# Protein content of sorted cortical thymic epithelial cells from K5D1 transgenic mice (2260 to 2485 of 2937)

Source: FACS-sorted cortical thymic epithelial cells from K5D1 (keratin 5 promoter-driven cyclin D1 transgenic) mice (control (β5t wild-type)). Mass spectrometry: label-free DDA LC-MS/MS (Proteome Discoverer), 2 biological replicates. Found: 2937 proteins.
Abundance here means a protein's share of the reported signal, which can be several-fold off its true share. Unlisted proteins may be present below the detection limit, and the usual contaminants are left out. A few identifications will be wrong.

| Rank | Gene | Accession | Abundance (ppm) |
| --- | --- | --- | --- |
| 2260 | Rbfox2 | Q8BP71 | 10 |
| 2261 | Klc1 | O88447 | 10 |
| 2262 | Tom1 | O88746 | 10 |
| 2263 | Smad4 | P97471 | 10 |
| 2264 | Map4k4 | P97820 | 10 |
| 2265 | Sympk | Q80X82 | 10 |
| 2266 | Palm3 | A2TJV2 | 10 |
| 2267 | Gtf3c5 | Q8R2T8 | 10 |
| 2268 | Rfc5 | Q9D0F6 | 9.9 |
| 2269 | Smarca2 | Q6DIC0 | 9.9 |
| 2270 | Cybc1 | Q3TYS2 | 9.9 |
| 2271 | Pck2 | Q8BH04 | 9.9 |
| 2272 | Rab9a | Q9R0M6 | 9.9 |
| 2273 | Pum3 | Q8BKS9 | 9.9 |
| 2274 | Wdr33 | Q8K4P0 | 9.8 |
| 2275 | Crkl | P47941 | 9.8 |
| 2276 | Pter | Q60866 | 9.8 |
| 2277 | Vps51 | Q3UVL4 | 9.8 |
| 2278 | Tapt1 | Q4VBD2 | 9.8 |
| 2279 | Ostf1 | Q62422 | 9.8 |
| 2280 | Ash2l | Q91X20 | 9.8 |
| 2281 | Ccdc22 | Q9JIG7 | 9.6 |
| 2282 | Exosc9 | Q9JHI7 | 9.5 |
| 2283 | Mta1 | Q8K4B0 | 9.5 |
| 2284 | Rmdn1 | Q9DCV4 | 9.5 |
| 2285 | Hpf1 | Q8CFE2 | 9.5 |
| 2286 | Nt5dc1 | Q8C5P5 | 9.4 |
| 2287 | Smarcc1 | P97496 | 9.4 |
| 2288 | Rbm26 | Q6NZN0 | 9.4 |
| 2289 | Poldip3 | Q8BG81 | 9.4 |
| 2290 | Lgals8 | Q9JL15 | 9.4 |
| 2291 | Nhlrc2 | Q8BZW8 | 9.4 |
| 2292 | Rnf2 | Q9CQJ4 | 9.4 |
| 2293 | Dmd | P11531 | 9.3 |
| 2294 | Faf1 | P54731 | 9.3 |
| 2295 | Nsdhl | Q9R1J0 | 9.3 |
| 2296 | Fkbp2 | P45878 | 9.3 |
| 2297 | Il6st | Q00560 | 9.3 |
| 2298 | Dennd2b | Q924W7 | 9.3 |
| 2299 | Fbln1 | Q08879 | 9.2 |
| 2300 | Trip6 | Q9Z1Y4 | 9.2 |
| 2301 | Bcr | Q6PAJ1 | 9.2 |
| 2302 | Golga5 | Q9QYE6 | 9.2 |
| 2303 | Psmd10 | Q9Z2X2 | 9.1 |
| 2304 | Ythdf2 | Q91YT7 | 9.1 |
| 2305 | Baiap2 | Q8BKX1 | 9.1 |
| 2306 | Babam2 | Q8K3W0 | 9.1 |
| 2307 | Rab4b | Q91ZR1 | 9.1 |
| 2308 | Ppih | Q9D868 | 9.1 |
| 2309 | Nup85 | Q8R480 | 9.1 |
| 2310 | Trp53i11 | Q4QQM4 | 9 |
| 2311 | Rpp30 | O88796 | 9 |
| 2312 | C1qb | P14106 | 9 |
| 2313 | Map3k5 | O35099 | 9 |
| 2314 | Eif2b4 | Q61749 | 9 |
| 2315 | Riox2 | Q8CD15 | 9 |
| 2316 | Golt1b | Q9CR60 | 8.9 |
| 2317 | Trim34a | Q99PP6 | 8.9 |
| 2318 | Fcho2 | Q3UQN2 | 8.9 |
| 2319 | Srprb | P47758 | 8.9 |
| 2320 | Gsta4 | P24472 | 8.9 |
| 2321 | Castor1 | Q9CWQ8 | 8.9 |
| 2322 | Lsm14a | Q8K2F8 | 8.9 |
| 2323 | Qki | Q9QYS9 | 8.8 |
| 2324 | Gk | Q64516 | 8.8 |
| 2325 | Lrrc8c | Q8R502 | 8.8 |
| 2326 | Vps16 | Q920Q4 | 8.8 |
| 2327 | Chmp1a | Q921W0 | 8.8 |
| 2328 | Bri3bp | Q8BXV2 | 8.8 |
| 2329 | Abcf2 | Q99LE6 | 8.8 |
| 2330 | Lss | Q8BLN5 | 8.8 |
| 2331 | Hat1 | Q8BY71 | 8.7 |
| 2332 | Znf185 | Q62394 | 8.7 |
| 2333 | Snx4 | Q91YJ2 | 8.7 |
| 2334 | Pofut1 | Q91ZW2 | 8.7 |
| 2335 | Exosc6 | Q8BTW3 | 8.7 |
| 2336 | Tpm2 | P58774 | 8.6 |
| 2337 | Slc12a4 | Q9JIS8 | 8.6 |
| 2338 | Apaf1 | O88879 | 8.6 |
| 2339 | Spats2l | Q91WJ7 | 8.6 |
| 2340 | Eif3m | Q99JX4 | 8.6 |
| 2341 | Cstf3 | Q99LI7 | 8.6 |
| 2342 | Tor1aip2 | Q8BYU6 | 8.5 |
| 2343 | Rnf126 | Q91YL2 | 8.5 |
| 2344 | Nop14 | Q8R3N1 | 8.5 |
| 2345 | Rps21 | Q9CQR2 | 8.5 |
| 2346 | Ogfr | Q99PG2 | 8.5 |
| 2347 | Enpp5 | Q9EQG7 | 8.5 |
| 2348 | Trappc4 | Q9ES56 | 8.5 |
| 2349 | Ctnna2 | Q61301 | 8.5 |
| 2350 | Lancl2 | Q9JJK2 | 8.5 |
| 2351 | Sp3 | O70494 | 8.4 |
| 2352 | Wasl | Q91YD9 | 8.4 |
| 2353 | Lemd3 | Q9WU40 | 8.4 |
| 2354 | Ube2l3 | P68037 | 8.4 |
| 2355 | Selenof | Q9ERR7 | 8.4 |
| 2356 | Ptpra | P18052 | 8.4 |
| 2357 | Kctd12 | Q6WVG3 | 8.3 |
| 2358 | Ptgfrn | Q9WV91 | 8.3 |
| 2359 | Ublcp1 | Q8BGR9 | 8.3 |
| 2360 | Parva | Q9EPC1 | 8.3 |
| 2361 | Tnks1bp1 | P58871 | 8.3 |
| 2362 | Arid1b | E9Q4N7 | 8.3 |
| 2363 | Cmpk1 | Q9DBP5 | 8.2 |
| 2364 | Arpc5 | Q9CPW4 | 8.2 |
| 2365 | Thoc5 | Q8BKT7 | 8.2 |
| 2366 | Iws1 | Q8C1D8 | 8.2 |
| 2367 | Dctn5 | Q9QZB9 | 8.2 |
| 2368 | Aak1 | Q3UHJ0 | 8.2 |
| 2369 | Tbl2 | Q9R099 | 8.1 |
| 2370 | Klhdc7a | A2APT9 | 8.1 |
| 2371 | Prrc2c | Q3TLH4 | 8.1 |
| 2372 | Yes1 | Q04736 | 8.1 |
| 2373 | Odr4 | Q4PJX1 | 8.1 |
| 2374 | Ppwd1 | Q8CEC6 | 8.1 |
| 2375 | Stag1 | Q9D3E6 | 8.1 |
| 2376 | Tom1l1 | Q923U0 | 8.1 |
| 2377 | Aldh1l2 | Q8K009 | 8 |
| 2378 | Clptm1 | Q8VBZ3 | 8 |
| 2379 | Cers2 | Q924Z4 | 8 |
| 2380 | Manba | Q8K2I4 | 7.9 |
| 2381 | Taco1 | Q8K0Z7 | 7.9 |
| 2382 | Snrpd2 | P62317 | 7.9 |
| 2383 | Spats2 | Q8K1N4 | 7.9 |
| 2384 | Rfc3 | Q8R323 | 7.9 |
| 2385 | Nop2 | Q922K7 | 7.9 |
| 2386 | Pigt | Q8BXQ2 | 7.9 |
| 2387 | Nudt16l1 | Q8VHN8 | 7.9 |
| 2388 | Gnb4 | P29387 | 7.9 |
| 2389 | Ubqln1 | Q8R317 | 7.8 |
| 2390 | Naa25 | Q8BWZ3 | 7.8 |
| 2391 | Sp1 | O89090 | 7.8 |
| 2392 | Aga | Q64191 | 7.8 |
| 2393 | Lsm14b | Q8CGC4 | 7.8 |
| 2394 | Eno2 | P17183 | 7.8 |
| 2395 | Stam | P70297 | 7.8 |
| 2396 | Srpk2 | O54781 | 7.7 |
| 2397 | Ddx18 | Q8K363 | 7.7 |
| 2398 | Igf1r | Q60751 | 7.7 |
| 2399 | Crlf3 | Q9Z2L7 | 7.7 |
| 2400 | Use1 | Q9CQ56 | 7.7 |
| 2401 | Ces2c | Q91WG0 | 7.7 |
| 2402 | Dync1li2 | Q6PDL0 | 7.6 |
| 2403 | Lactb2 | Q99KR3 | 7.6 |
| 2404 | Emc7 | Q9EP72 | 7.6 |
| 2405 | Slc1a4 | O35874 | 7.6 |
| 2406 | Cavin1 | O54724 | 7.6 |
| 2407 | Hdhd3 | Q9CYW4 | 7.6 |
| 2408 | Slfn9 | B1ARD6 | 7.5 |
| 2409 | Triobp | Q99KW3 | 7.5 |
| 2410 | Cars1 | Q9ER72 | 7.5 |
| 2411 | Exosc1 | Q9DAA6 | 7.5 |
| 2412 | Fntb | Q8K2I1 | 7.5 |
| 2413 | Rab8b | P61028 | 7.5 |
| 2414 | Atrx | Q61687 | 7.4 |
| 2415 | Pbrm1 | Q8BSQ9 | 7.4 |
| 2416 | Prkcq | Q02111 | 7.4 |
| 2417 | Mocos | Q14CH1 | 7.4 |
| 2418 | Prps2 | Q9CS42 | 7.4 |
| 2419 | Nup35 | Q8R4R6 | 7.4 |
| 2420 | Snrpb2 | Q9CQI7 | 7.3 |
| 2421 | Sel1l | Q9Z2G6 | 7.3 |
| 2422 | Creg1 | O88668 | 7.3 |
| 2423 | Tprg1l | Q9DBS2 | 7.3 |
| 2424 | Rrp9 | Q91WM3 | 7.3 |
| 2425 | Exosc3 | Q7TQK4 | 7.3 |
| 2426 | Acad10 | Q8K370 | 7.2 |
| 2427 | Rpe | Q8VEE0 | 7.2 |
| 2428 | Golim4 | Q8BXA1 | 7.2 |
| 2429 | Ppp6r3 | Q922D4 | 7.1 |
| 2430 | Mob1b | Q8BPB0 | 7.1 |
| 2431 | Nqo2 | Q9JI75 | 7.1 |
| 2432 | Ap1s3 | Q7TN05 | 7.1 |
| 2433 | Lamc2 | Q61092 | 7.1 |
| 2434 | Mrps9 | Q9D7N3 | 7.1 |
| 2435 | Selenot | P62342 | 7 |
| 2436 | Csnk1d | Q9DC28 | 7 |
| 2437 | Mcmbp | Q8R3C0 | 7 |
| 2438 | Pus7 | Q91VU7 | 7 |
| 2439 | Alkbh5 | Q3TSG4 | 7 |
| 2440 | Ubxn6 | Q99PL6 | 6.9 |
| 2441 | Rbm22 | Q8BHS3 | 6.9 |
| 2442 | Scaf8 | Q6DID3 | 6.9 |
| 2443 | Smarce1 | O54941 | 6.9 |
| 2444 | Necap2 | Q9D1J1 | 6.9 |
| 2445 | Gmds | Q8K0C9 | 6.9 |
| 2446 | Sdk1 | Q3UH53 | 6.9 |
| 2447 | Micu1 | Q8VCX5 | 6.9 |
| 2448 | Poldip2 | Q91VA6 | 6.9 |
| 2449 | Rnf20 | Q5DTM8 | 6.9 |
| 2450 | Sccpdh | Q8R127 | 6.9 |
| 2451 | Osbpl6 | Q8BXR9 | 6.9 |
| 2452 | Brox | Q8K2Q7 | 6.9 |
| 2453 | Safb2 | Q80YR5 | 6.8 |
| 2454 | Yme1l1 | O88967 | 6.8 |
| 2455 | Ncapd2 | Q8K2Z4 | 6.8 |
| 2456 | Rufy3 | Q9D394 | 6.8 |
| 2457 | Fgb | Q8K0E8 | 6.8 |
| 2458 | Mndal | D0QMC3 | 6.8 |
| 2459 | Acot7 | Q91V12 | 6.8 |
| 2460 | Mia2 | Q91ZV0 | 6.8 |
| 2461 | Pstpip2 | Q99M15 | 6.8 |
| 2462 | Plekha2 | Q9ERS5 | 6.8 |
| 2463 | Crnkl1 | P63154 | 6.8 |
| 2464 | Swap70 | Q6A028 | 6.8 |
| 2465 | Dap3 | Q9ER88 | 6.8 |
| 2466 | Grpel1 | Q99LP6 | 6.8 |
| 2467 | Isoc2a | P85094 | 6.7 |
| 2468 | Adnp | Q9Z103 | 6.7 |
| 2469 | Snap91 | Q61548 | 6.7 |
| 2470 | Afdn | Q9QZQ1 | 6.7 |
| 2471 | Dlg2 | Q91XM9 | 6.7 |
| 2472 | Wapl | Q65Z40 | 6.7 |
| 2473 | Pdk1 | Q8BFP9 | 6.6 |
| 2474 | Exosc7 | Q9D0M0 | 6.6 |
| 2475 | Exoc4 | O35382 | 6.6 |
| 2476 | Hspa14 | Q99M31 | 6.6 |
| 2477 | Hbs1l | Q69ZS7 | 6.6 |
| 2478 | Pip4p2 | Q9CZX7 | 6.6 |
| 2479 | Ik | Q9Z1M8 | 6.6 |
| 2480 | Jagn1 | Q5XKN4 | 6.6 |
| 2481 | Neu3 | Q9JMH7 | 6.6 |
| 2482 | Oxr1 | Q4KMM3 | 6.6 |
| 2483 | Nfix | P70257 | 6.5 |
| 2484 | Ctsf | Q9R013 | 6.5 |
| 2485 | Pigk | Q9CXY9 | 6.5 |